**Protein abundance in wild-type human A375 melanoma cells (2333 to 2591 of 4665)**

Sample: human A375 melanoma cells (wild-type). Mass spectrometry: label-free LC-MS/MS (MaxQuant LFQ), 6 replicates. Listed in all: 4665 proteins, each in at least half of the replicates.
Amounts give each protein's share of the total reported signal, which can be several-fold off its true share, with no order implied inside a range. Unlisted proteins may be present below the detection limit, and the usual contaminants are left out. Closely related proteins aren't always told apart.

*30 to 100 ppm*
• AAGAB [Q6PD74]
• AAR2 [Q9Y312]
• ABCB6 [Q9NP58]
• ABCC1 [P33527]
• ABCF3 [Q9NUQ8]
• ACADSB [P45954]
• ACOT13 [Q9NPJ3]
• ADPGK [Q9BRR6]
• AFG2A [Q8NB90]
• AHCTF1 [Q8WYP5]
• AKAP1 [Q92667]
• AKAP17A [Q02040]
• AKAP8L [Q9ULX6]
• AKT1S1 [Q96B36]
• AKT3 [Q9Y243]
• ALAD [P13716]
• ALG1 [Q9BT22]
• ALKBH5 [Q6P6C2]
• AP3S1 [Q92572]
• ARF5 [P84085]
• ARHGAP17 [Q68EM7]
• ARIH2 [O95376]
• ARL2 [P36404]
• ARMC6 [Q6NXE6]
• ASH2L [Q9UBL3]
• ATP2B4 [P23634]
• ATP6AP1 [Q15904]
• ATP6V0D1 [P61421]
• ATR [Q13535]
• BCAT2 [O15382]
• BCS1L [Q9Y276]
• BRD4 [O60885]
• BROX [Q5VW32]
• CCDC88A [Q3V6T2]
• CD2BP2 [O95400]
• CD70 [P32970]
• CDK4 [P11802]
• CDK5RAP3 [Q96JB5]
• CDK7 [P50613]
• CFDP1 [Q9UEE9]
• CHD1 [O14646]
• CHLSN [Q9BRJ6]
• CLPP [Q16740]
• CLPTM1 [O96005]
• COL6A1 [P12109]
• COPS7B [Q9H9Q2]
• CPSF1 [Q10570]
• CPSF2 [Q9P2I0]
• CREB1 [P16220]
• CRYZL1 [O95825]
• CTCF [P49711]
• CTPS2 [Q9NRF8]
• CUL2 [Q13617]
• DBT [P11182]
• DCTD [P32321]
• DCTN4 [Q9UJW0]
• DCXR [Q7Z4W1]
• DDAH1 [O94760]
• DDRGK1 [Q96HY6]
• DHODH [Q02127]
• DHPS [P49366]
• DHX37 [Q8IY37]
• DNAJB6 [O75190]
• DNAJC13 [O75165]
• DPF2 [Q92785]
• DRAP1 [Q14919]
• DSG2 [Q14126]
• DYNLT1 [P63172]
• EIF2B5 [Q13144]
• EIF4E2 [O60573]
• EMC2 [Q15006]
• EMC3 [Q9P0I2]
• EMC8 [O43402]
• EML2 [O95834]
• EPB41 [P11171]
• EPS15L1 [Q9UBC2]
• ERGIC3 [Q9Y282]
• ERLIN1 [O75477]
• ESYT2 [A0FGR8]
• EXOC2 [Q96KP1]
• FAH [P16930]
• FAHD1 [Q6P587]
• FAHD2A [Q96GK7]
• FAM91A1 [Q658Y4]
• FANCI [Q9NVI1]
• FBXO7 [Q9Y3I1]
• FHOD1 [Q9Y613]
• FN3KRP [Q9HA64]
• FOCAD [Q5VW36]
• FTO [Q9C0B1]
• GAMT [Q14353]
• GBF1 [Q92538]
• GCLC [P48506]
• GIT1 [Q9Y2X7]
• GNA13 [Q14344]
• GOLPH3 [Q9H4A6]
• GPAA1 [O43292]
• GPATCH4 [Q5T3I0]
• GPKOW [Q92917]
• GPNMB [Q14956]
• GSTM2 [P28161]
• GTF3C2 [Q8WUA4]
• GTSF1 [Q8WW33]
• HCCS [P53701]
• HELLS [Q9NRZ9]
• HERC4 [Q5GLZ8]
• HIKESHI [Q53FT3]
• HIP1R [O75146]
• HLA-C [P10321]
• HMBS [P08397]
• HTRA2 [O43464]
• IBA57 [Q5T440]
• IMP4 [Q96G21]
• INTS13 [Q9NVM9]
• INTS7 [Q9NVH2]
• IPO8 [O15397]
• IRF2BP1 [Q8IU81]
• IRF2BP2 [Q7Z5L9]
• ITGB3 [P05106]
• JMJD6 [Q6NYC1]
• KDM3B [Q7LBC6]
• KIFBP [Q96EK5]
• KPNA1 [P52294]
• KYAT3 [Q6YP21]
• LIMS1 [P48059]
• LPCAT1 [Q8NF37]
• LRPAP1 [P30533]
• LSM14A [Q8ND56]
• LSM3 [P62310]
• MACF1 [Q9UPN3]
• MAD2L1 [Q13257]
• MAGT1 [Q9H0U3]
• MAP1S [Q66K74]
• MAP2K6 [P52564]
• MAP4K4 [O95819]
• MAPK3 [P27361]
• MAVS [Q7Z434]
• MLF2 [Q15773]
• MPG [P29372]
• MRPL11 [Q9Y3B7]
• MRPL24 [Q96A35]
• MRPL28 [Q13084]
• MRPS16 [Q9Y3D3]
• MRPS25 [P82663]
• MRPS35 [P82673]
• MTIF2 [P46199]
• MYO6 [Q9UM54]
• NCBP2 [P52298]
• NCOA5 [Q9HCD5]
• NDC1 [Q9BTX1]
• NDUFB11 [Q9NX14]
• NDUFB3 [O43676]
• NDUFB5 [O43674]
• NDUFB6 [O95139]
• NDUFS8 [O00217]
• NELFCD [Q8IXH7]
• NHERF1 [O14745]
• NLN [Q9BYT8]
• NPTN [Q9Y639]
• NT5C [Q8TCD5]
• NUCB2 [P80303]
• NUDT19 [A8MXV4]
• NUP35 [Q8NFH5]
• NUP50 [Q9UKX7]
• PAAF1 [Q9BRP4]
• PAF1 [Q8N7H5]
• PALS2 [Q9NZW5]
• PAXBP1 [Q9Y5B6]
• PBRM1 [Q86U86]
• PCYT1A [P49585]
• PDE6D [O43924]
• PDLIM4 [P50479]
• PEX14 [O75381]
• PGRMC2 [O15173]
• PHAX [Q9H814]
• PHC2 [Q8IXK0]
• PIGK [Q92643]
• PIH1D1 [Q9NWS0]
• PLXNA1 [Q9UIW2]
• POLE3 [Q9NRF9]
• POLR3C [Q9BUI4]
• PPP2R1B [P30154]
• PPP2R5E [Q16537]
• PRKCD [Q05655]
• PRPSAP1 [Q14558]
• PSMB8 [P28062]
• PSMD9 [O00233]
• PTPN23 [Q9H3S7]
• PTPRF [P10586]
• PURB [Q96QR8]
• PUS1 [Q9Y606]
• PYCR3 [Q53H96]
• RAB18 [Q9NP72]
• RABEP1 [Q15276]
• RABGGTB [P53611]
• RAP2B [P61225]
• RBM12B [Q8IXT5]
• RBM15 [Q96T37]
• RBM22 [Q9NW64]
• RBPJ [Q06330]
• RCC1L [Q96I51]
• RCL1 [Q9Y2P8]
• RHOG [P84095]
• RIDA [P52758]
• RNF40 [O75150]
• RRAS2 [P62070]
• RSL24D1 [Q9UHA3]
• RSU1 [Q15404]
• SAMD9 [Q5K651]
• SARS2 [Q9NP81]
• SCCPDH [Q8NBX0]
• SCYL1 [Q96KG9]
• SDF2 [Q99470]
• SDF2L1 [Q9HCN8]
• SEPTIN10 [Q9P0V9]
• SF3B5 [Q9BWJ5]
• SFN [P31947]
• SLC35E1 [Q96K37]
• SLC4A7 [Q9Y6M7]
• SMARCD1 [Q96GM5]
• SMPD4 [Q9NXE4]
• SNX12 [Q9UMY4]
• SOX5 [P35711]
• SP1 [P08047]
• STAM [Q92783]
• STAMBP [O95630]
• STAT6 [P42226]
• STX12 [Q86Y82]
• SUPT6H [Q7KZ85]
• TERF2IP [Q9NYB0]
• TIGAR [Q9NQ88]
• TMEM165 [Q9HC07]
• TMX3 [Q96JJ7]
• TOLLIP [Q9H0E2]
• TRAPPC3 [O43617]
• TUBA4A [P68366]
• TUBGCP2 [Q9BSJ2]
• TUBGCP3 [Q96CW5]
• UBE2G1 [P62253]
• UBE2S [Q16763]
• UBE3C [Q15386]
• UBFD1 [O14562]
• UQCR10 [Q9UDW1]
• UQCRQ [O14949]
• USP11 [P51784]
• UTP11 [Q9Y3A2]
• UTP6 [Q9NYH9]
• VPS26B [Q4G0F5]
• VPS26C [O14972]
• VPS35L [Q7Z3J2]
• WASF2 [Q9Y6W5]
• WASHC2A/WASHC2C [Q641Q2]
• WASHC5 [Q12768]
• WDR11 [Q9BZH6]
• WDR55 [Q9H6Y2]
• WIZ [O95785]
• WNK1 [Q9H4A3]
• XPO6 [Q96QU8]
• ZNF622 [Q969S3]